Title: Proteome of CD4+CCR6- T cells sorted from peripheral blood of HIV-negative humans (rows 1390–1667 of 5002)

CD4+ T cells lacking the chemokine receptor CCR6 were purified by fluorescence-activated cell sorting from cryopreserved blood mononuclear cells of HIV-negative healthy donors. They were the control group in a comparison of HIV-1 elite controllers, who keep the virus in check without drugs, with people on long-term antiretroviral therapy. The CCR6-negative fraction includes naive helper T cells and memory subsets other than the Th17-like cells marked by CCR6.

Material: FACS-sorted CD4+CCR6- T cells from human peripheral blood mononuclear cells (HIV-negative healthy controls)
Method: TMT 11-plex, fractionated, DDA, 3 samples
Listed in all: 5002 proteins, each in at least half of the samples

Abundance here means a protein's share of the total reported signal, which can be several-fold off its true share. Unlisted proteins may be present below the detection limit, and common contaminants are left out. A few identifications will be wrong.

Rho family-interacting cell polarization regulator 2 (RIPOR2): 0.013%; Pleckstrin (PLEK): 0.013%; Telomeric repeat-binding factor 2-interacting protein 1 (TERF2IP): 0.013%; DnaJ homolog subfamily C member 7 (DNAJC7): 0.013%; Transmembrane emp24 domain-containing protein 7 (TMED7): 0.013%; Partner of Y14 and mago (PYM1): 0.013%; Adenylosuccinate synthetase isozyme 2 (ADSS2): 0.013%; NADH dehydrogenase [ubiquinone] iron-sulfur protein 6, mitochondrial (NDUFS6): 0.013%; Ribonucleoprotein PTB-binding 1 (RAVER1): 0.012%; Sorting and assembly machinery component 50 homolog (SAMM50): 0.012%; V-type proton ATPase subunit E 1 (ATP6V1E1): 0.012%; Polypyrimidine tract-binding protein 3 (PTBP3): 0.012%; T-cell surface antigen CD2 (CD2): 0.012%; Tyrosine-protein kinase Fyn (FYN): 0.012%; Casein kinase II subunit beta (CSNK2B): 0.012%; ATP-dependent RNA helicase DDX18 (DDX18): 0.012%; Mannose-6-phosphate isomerase (MPI): 0.012%; Small ribosomal subunit protein eS26 (RPS26): 0.012%; Ribosomal protein S6 kinase alpha-5 (RPS6KA5): 0.012%; Large ribosomal subunit protein P1 (RPLP1): 0.012%; Ubiquitin-fold modifier-conjugating enzyme 1 (UFC1): 0.012%; Serine/arginine repetitive matrix protein 1 (SRRM1): 0.012%.
Aspartate--tRNA ligase, mitochondrial (DARS2): 0.012%; Exportin-7 (XPO7): 0.012%; Mitogen-activated protein kinase kinase kinase kinase 1 (MAP4K1): 0.012%; Ribosomal protein eL42-like (RPL36AL): 0.012%; Bifunctional epoxide hydrolase 2 (EPHX2): 0.012%; UDP-N-acetylglucosamine--peptide N-acetylglucosaminyltransferase 110 kDa subunit (OGT): 0.012%; Nitric oxide synthase-interacting protein (NOSIP): 0.012%; Protein mono-ADP-ribosyltransferase PARP14 (PARP14): 0.012%; Alpha-endosulfine (ENSA): 0.012%; Nuclear RNA export factor 1 (NXF1): 0.012%; Ubiquitin-conjugating enzyme E2 variant 2 (UBE2V2): 0.012%; Ras-related protein Rab-2A (RAB2A): 0.012%; Epiplakin (EPPK1): 0.012%; Transmembrane 9 superfamily member 3 (TM9SF3): 0.012%; Protein LSM14 homolog A (LSM14A): 0.012%; Endophilin-B1 (SH3GLB1): 0.012%; Protein FAM98B (FAM98B): 0.012%; Transmembrane emp24 domain-containing protein 5 (TMED5): 0.012%; Methylcrotonoyl-CoA carboxylase beta chain, mitochondrial (MCCC2): 0.012%; Signal peptidase complex subunit 3 (SPCS3): 0.012%; YLP motif-containing protein 1 (YLPM1): 0.012%; Protein unc-45 homolog A (UNC45A): 0.012%.
Deoxycytidine kinase (DCK): 0.012%; Isobutyryl-CoA dehydrogenase, mitochondrial (ACAD8): 0.012%; S-phase kinase-associated protein 1 (SKP1): 0.012%; Zinc finger CCCH domain-containing protein 4 (ZC3H4): 0.012%; RUN and FYVE domain-containing protein 1 (RUFY1): 0.012%; Uridine phosphorylase 1 (UPP1): 0.012%; Zinc finger CCCH domain-containing protein 15 (ZC3H15): 0.012%; Microtubule-associated protein 1S (MAP1S): 0.012%; Acetyl-coenzyme A synthetase 2-like, mitochondrial (ACSS1): 0.012%; Hydroxymethylglutaryl-CoA lyase, mitochondrial (HMGCL): 0.012%; Phosphoribosyl pyrophosphate synthase-associated protein 2 (PRPSAP2): 0.012%; Thimet oligopeptidase (THOP1): 0.012%; Serine/threonine-protein kinase WNK1 (WNK1): 0.012%; NPC intracellular cholesterol transporter 2 (NPC2): 0.012%; DNA dC->dU-editing enzyme APOBEC-3G (APOBEC3G): 0.012%; G protein-coupled receptor kinase 6 (GRK6): 0.012%; GrpE protein homolog 1, mitochondrial (GRPEL1): 0.012%; Protein transport protein Sec61 subunit alpha isoform 1 (SEC61A1): 0.012%; Adaptin ear-binding coat-associated protein 2 (NECAP2): 0.012%; Hydroxysteroid dehydrogenase-like protein 2 (HSDL2): 0.012%; Guanine nucleotide-binding protein-like 3 (GNL3): 0.012%; Inhibitor of nuclear factor kappa-B kinase subunit beta (IKBKB): 0.012%.
E3 ubiquitin-protein ligase TRIP12 (TRIP12): 0.012%; Deoxyuridine 5'-triphosphate nucleotidohydrolase, mitochondrial (DUT): 0.012%; 26S proteasome non-ATPase regulatory subunit 7 (PSMD7): 0.012%; Cleavage stimulation factor subunit 3 (CSTF3): 0.012%; Caldesmon (CALD1): 0.012%; Crooked neck-like protein 1 (CRNKL1): 0.012%; U6 snRNA-associated Sm-like protein LSm8 (LSM8): 0.012%; Golgin subfamily A member 3 (GOLGA3): 0.012%; Multimerin-1 (MMRN1): 0.012%; Eukaryotic peptide chain release factor subunit 1 (ETF1): 0.012%; Protein kinase C delta type (PRKCD): 0.012%; Caspase-8 (CASP8): 0.012%; Synaptic vesicle membrane protein VAT-1 homolog (VAT1): 0.012%; Transcription factor BTF3 homolog 4 (BTF3L4): 0.012%; Protein arginine N-methyltransferase 5 (PRMT5): 0.012%; Rho GTPase-activating protein 9 (ARHGAP9): 0.012%; Polymerase delta-interacting protein 3 (POLDIP3): 0.012%; CD59 glycoprotein (CD59): 0.011%; Malectin (MLEC): 0.011%; Retinol-binding protein 4 (RBP4): 0.011%; Prostaglandin E synthase 2 (PTGES2): 0.011%; Collagen alpha-3(VI) chain (COL6A3): 0.011%.
Phosphatidylinositol transfer protein alpha isoform (PITPNA): 0.011%; Small nuclear ribonucleoprotein Sm D3 (SNRPD3): 0.011%; Nuclear pore complex protein Nup88 (NUP88): 0.011%; Reticulon-4 (RTN4): 0.011%; COP9 signalosome complex subunit 1 (GPS1): 0.011%; U6 snRNA-associated Sm-like protein LSm2 (LSM2): 0.011%; SEC23-interacting protein (SEC23IP): 0.011%; Methyl-CpG-binding domain protein 2 (MBD2): 0.011%; Vesicle-associated membrane protein 8 (VAMP8): 0.011%; NEDD8-activating enzyme E1 regulatory subunit (NAE1): 0.011%; Endoplasmic reticulum transmembrane helix translocase (ATP13A1): 0.011%; ATP-dependent RNA helicase DHX30 (DHX30): 0.011%; N-alpha-acetyltransferase 50 (NAA50): 0.011%; Unconventional myosin-IXb (MYO9B): 0.011%; Pre-B-cell leukemia transcription factor-interacting protein 1 (PBXIP1): 0.011%; Protein NipSnap homolog 2 (NIPSNAP2): 0.011%; E3 ubiquitin-protein ligase ARIH1 (ARIH1): 0.011%; 26S proteasome non-ATPase regulatory subunit 9 (PSMD9): 0.011%; GTP-binding protein 4 (GTPBP4): 0.011%; H/ACA ribonucleoprotein complex subunit 2 (NHP2): 0.011%; F-box-like/WD repeat-containing protein TBL1XR1 (TBL1XR1): 0.011%; Succinate-semialdehyde dehydrogenase, mitochondrial (ALDH5A1): 0.011%.
U6 snRNA-associated Sm-like protein LSm7 (LSM7): 0.011%; Protein furry homolog-like (FRYL): 0.011%; Ras-related protein Rab-10 (RAB10): 0.011%; Eukaryotic translation initiation factor 3 subunit K (EIF3K): 0.011%; Platelet factor 4 (PF4): 0.011%; BRO1 domain-containing protein BROX (BROX): 0.011%; RNA helicase aquarius (AQR): 0.011%; Selenocysteine lyase (SCLY): 0.011%; Eukaryotic translation initiation factor 4H (EIF4H): 0.011%; SH2/SH3 adapter protein NCK1 (NCK1): 0.011%; Protein kinase C theta type (PRKCQ): 0.011%; Heterogeneous nuclear ribonucleoprotein H2 (HNRNPH2): 0.011%; Transforming growth factor-beta-induced protein ig-h3 (TGFBI): 0.011%; MOB kinase activator 1B (MOB1B): 0.011%; Translation initiation factor eIF2B subunit alpha (EIF2B1): 0.011%; Ras-related protein Rab-18 (RAB18): 0.011%; PHD finger-like domain-containing protein 5A (PHF5A): 0.011%; Solute carrier family 2, facilitated glucose transporter member 3 (SLC2A3): 0.011%; DnaJ homolog subfamily A member 1 (DNAJA1): 0.011%; Tumor necrosis factor receptor type 1-associated DEATH domain protein (TRADD): 0.011%; ATP-dependent RNA helicase DDX39A (DDX39A): 0.011%; TIP41-like protein (TIPRL): 0.011%.
Transformer-2 protein homolog alpha (TRA2A): 0.011%; Protein canopy homolog 2 (CNPY2): 0.011%; SRA stem-loop-interacting RNA-binding protein, mitochondrial (SLIRP): 0.011%; Ubiquitin carboxyl-terminal hydrolase isozyme L5 (UCHL5): 0.011%; Galectin-3 (LGALS3): 0.011%; Tyrosine-protein phosphatase non-receptor type 7 (PTPN7): 0.011%; Serine/threonine-protein kinase Nek7 (NEK7): 0.011%; OCIA domain-containing protein 1 (OCIAD1): 0.011%; Vacuolar protein sorting-associated protein 26A (VPS26A): 0.011%; PDZ and LIM domain protein 5 (PDLIM5): 0.011%; Zinc finger RNA-binding protein (ZFR): 0.011%; Methylated-DNA--protein-cysteine methyltransferase (MGMT): 0.011%; Jupiter microtubule associated homolog 1 (JPT1): 0.011%; Immunoglobulin kappa constant (IGKC): 0.011%; Nuclear receptor corepressor 1 (NCOR1): 0.011%; Dolichol-phosphate mannosyltransferase subunit 1 (DPM1): 0.011%; Pre-mRNA 3'-end-processing factor FIP1 (FIP1L1): 0.011%; Peptidyl-prolyl cis-trans isomerase G (PPIG): 0.011%; Mimecan (OGN): 0.011%; Double-strand break repair protein MRE11 (MRE11): 0.011%; Glutathione S-transferase Mu 3 (GSTM3): 0.011%; Proteasome subunit beta type-10 (PSMB10): 0.011%.
NADH dehydrogenase [ubiquinone] 1 beta subcomplex subunit 3 (NDUFB3): 0.011%; GDP-mannose 4,6 dehydratase (GMDS): 0.011%; CDGSH iron-sulfur domain-containing protein 1 (CISD1): 0.011%; Copper chaperone for superoxide dismutase (CCS): 0.011%; Probable ATP-dependent RNA helicase DDX27 (DDX27): 0.011%; Tricarboxylate transport protein, mitochondrial (SLC25A1): 0.011%; Acyl-protein thioesterase 1 (LYPLA1): 0.011%; Splicing factor 3A subunit 2 (SF3A2): 0.011%; Pre-mRNA-processing factor 17 (CDC40): 0.011%; Nucleosome assembly protein 1-like 1 (NAP1L1): 0.011%; Rab3 GTPase-activating protein non-catalytic subunit (RAB3GAP2): 0.011%; Small COPII coat GTPase SAR1A (SAR1A): 0.011%; Protein disulfide-isomerase TMX3 (TMX3): 0.011%; Delta-1-pyrroline-5-carboxylate synthase (ALDH18A1): 0.011%; RNA-binding protein with serine-rich domain 1 (RNPS1): 0.011%; Protein RER1 (RER1): 0.011%; Mitochondrial import inner membrane translocase subunit TIM44 (TIMM44): 0.011%; Probable rRNA-processing protein EBP2 (EBNA1BP2): 0.01%; 2',5'-phosphodiesterase 12 (PDE12): 0.01%; Adenosine deaminase 2 (ADA2): 0.01%; Translocon-associated protein subunit alpha (SSR1): 0.01%; Selenide, water dikinase 1 (SEPHS1): 0.01%.
Cysteine-rich protein 2 (CRIP2): 0.01%; Oxygen-dependent coproporphyrinogen-III oxidase, mitochondrial (CPOX): 0.01%; Pre-mRNA-splicing factor 38B (PRPF38B): 0.01%; Actin-related protein 2/3 complex subunit 5-like protein (ARPC5L): 0.01%; Lysosome-associated membrane glycoprotein 1 (LAMP1): 0.01%; tRNA methyltransferase 10 homolog C (TRMT10C): 0.01%; Protein tyrosine phosphatase receptor type C-associated protein (PTPRCAP): 0.01%; Platelet-activating factor acetylhydrolase IB subunit alpha1 (PAFAH1B3): 0.01%; Proline-serine-threonine phosphatase-interacting protein 1 (PSTPIP1): 0.01%; Cleavage and polyadenylation specificity factor subunit 7 (CPSF7): 0.01%; Cell growth-regulating nucleolar protein (LYAR): 0.01%; Pre-mRNA-splicing factor SPF27 (BCAS2): 0.01%; Protein O-GlcNAcase (OGA): 0.01%; Importin-7 (IPO7): 0.01%; Peptidyl-prolyl cis-trans isomerase NIMA-interacting 4 (PIN4): 0.01%; AP-3 complex subunit delta-1 (AP3D1): 0.01%; Histone H3.3 (H3-3A): 0.01%; [Pyruvate dehydrogenase [acetyl-transferring]]-phosphatase 1, mitochondrial (PDP1): 0.01%; Apoptosis-associated speck-like protein containing a CARD (PYCARD): 0.01%; Stomatin-like protein 2, mitochondrial (STOML2): 0.01%; Cytoplasmic dynein 1 light intermediate chain 1 (DYNC1LI1): 0.01%; Very-long-chain 3-oxoacyl-CoA reductase (HSD17B12): 0.01%.
Ubiquitin-conjugating enzyme E2 L3 (UBE2L3): 0.01%; Isovaleryl-CoA dehydrogenase, mitochondrial (IVD): 0.01%; Activator of 90 kDa heat shock protein ATPase homolog 1 (AHSA1): 0.01%; Alpha-centractin (ACTR1A): 0.01%; Platelet glycoprotein Ib alpha chain (GP1BA): 0.01%; Aminoacyl tRNA synthase complex-interacting multifunctional protein 2 (AIMP2): 0.01%; Tubulin beta-1 chain (TUBB1): 0.01%; Delta-aminolevulinic acid dehydratase (ALAD): 0.01%; Caspase recruitment domain-containing protein 11 (CARD11): 0.01%; HLA class I histocompatibility antigen, alpha chain E (HLA-E): 0.01%; NADH dehydrogenase [ubiquinone] iron-sulfur protein 8, mitochondrial (NDUFS8): 0.01%; GDP-L-fucose synthase (GFUS): 0.01%; Superkiller complex protein 8 (SKIC8): 0.01%; Rho guanine nucleotide exchange factor 7 (ARHGEF7): 0.01%; Superkiller complex protein 2 (SKIC2): 0.01%; Sorting nexin-5 (SNX5): 0.01%; Nucleoporin p54 (NUP54): 0.01%; Heat shock protein beta-1 (HSPB1): 0.01%; Cullin-4A (CUL4A): 0.0099%; Serine/threonine-protein kinase D2 (PRKD2): 0.0099%; RNA polymerase-associated protein RTF1 homolog (RTF1): 0.0099%; Transcription and mRNA export factor ENY2 (ENY2): 0.0099%.
Transcription factor p65 (RELA): 0.0099%; Nucleolar and coiled-body phosphoprotein 1 (NOLC1): 0.0099%; Galactokinase (GALK1): 0.0098%; Haloacid dehalogenase-like hydrolase domain-containing 5 (HDHD5): 0.0098%; Ubiquitin-like protein ISG15 (ISG15): 0.0098%; Ataxin-10 (ATXN10): 0.0098%; Leydig cell tumor 10 kDa protein homolog (C19orf53): 0.0098%; Transmembrane emp24 domain-containing protein 4 (TMED4): 0.0098%; Protein MIX23 (MIX23): 0.0098%; Phospholipase A-2-activating protein (PLAA): 0.0098%; NADH dehydrogenase [ubiquinone] iron-sulfur protein 5 (NDUFS5): 0.0098%; ATP-dependent RNA helicase DDX3X (DDX3X): 0.0098%; Signal peptidase complex catalytic subunit SEC11A (SEC11A): 0.0098%; Transcriptional repressor p66-alpha (GATAD2A): 0.0097%; Retinoblastoma-binding protein 5 (RBBP5): 0.0097%; WD repeat-containing protein 36 (WDR36): 0.0097%; ATP-dependent Clp protease proteolytic subunit, mitochondrial (CLPP): 0.0097%; N-acetylglucosamine-6-sulfatase (GNS): 0.0097%; Nesprin-3 (SYNE3): 0.0097%; Uncharacterized protein C11orf98 (C11orf98): 0.0097%; Serine/threonine-protein phosphatase 2A activator (PTPA): 0.0097%; Cullin-1 (CUL1): 0.0097%.
Lysosomal protective protein (CTSA): 0.0097%; FGFR1 oncogene partner 2 (FGFR1OP2): 0.0096%; Midasin (MDN1): 0.0096%; Cleavage and polyadenylation specificity factor subunit 2 (CPSF2): 0.0096%; Citramalyl-CoA lyase, mitochondrial (CLYBL): 0.0096%; NIF3-like protein 1 (NIF3L1): 0.0096%; N-acetylneuraminate-9-phosphate synthase (NANS): 0.0096%; Ferrochelatase, mitochondrial (FECH): 0.0095%; DNA mismatch repair protein Msh2 (MSH2): 0.0095%; AP-2 complex subunit alpha-2 (AP2A2): 0.0095%; POTE ankyrin domain family member J (POTEJ): 0.0095%; Adenosine 5'-monophosphoramidase HINT2 (HINT2): 0.0095%; Hydroxyacylglutathione hydrolase, mitochondrial (HAGH): 0.0095%; U6 snRNA-associated Sm-like protein LSm4 (LSM4): 0.0095%; CDKN2A-interacting protein (CDKN2AIP): 0.0095%; Putative hydrolase DDAH2 (DDAH2): 0.0095%; Ketosamine-3-kinase (FN3KRP): 0.0094%; Eukaryotic translation initiation factor 1 (EIF1): 0.0094%; EGF-containing fibulin-like extracellular matrix protein 1 (EFEMP1): 0.0094%; Nuclear ubiquitous casein and cyclin-dependent kinase substrate 1 (NUCKS1): 0.0094%; Mitogen-activated protein kinase 13 (MAPK13): 0.0094%; Translation machinery-associated protein 16 (TMA16): 0.0094%.
Golgi reassembly-stacking protein 2 (GORASP2): 0.0094%; Rho GTPase-activating protein 17 (ARHGAP17): 0.0094%; Exosome complex component 10 (EXOSC10): 0.0094%; Golgi membrane protein 1 (GOLM1): 0.0094%; 3'(2'),5'-bisphosphate nucleotidase 1 (BPNT1): 0.0094%; Proteasome adapter and scaffold protein ECM29 (ECPAS): 0.0094%; NAD(P)H-hydrate epimerase (NAXE): 0.0094%; Exosome complex exonuclease RRP44 (DIS3): 0.0094%; Serine/arginine-rich splicing factor 6 (SRSF6): 0.0093%; Cohesin subunit SA-2 (STAG2): 0.0093%; Thioredoxin domain-containing protein 12 (TXNDC12): 0.0093%; Chaperone Ric-8A (RIC8A): 0.0093%; NADH dehydrogenase [ubiquinone] 1 alpha subcomplex subunit 5 (NDUFA5): 0.0093%; Signal transducer and activator of transcription 5A (STAT5A): 0.0093%.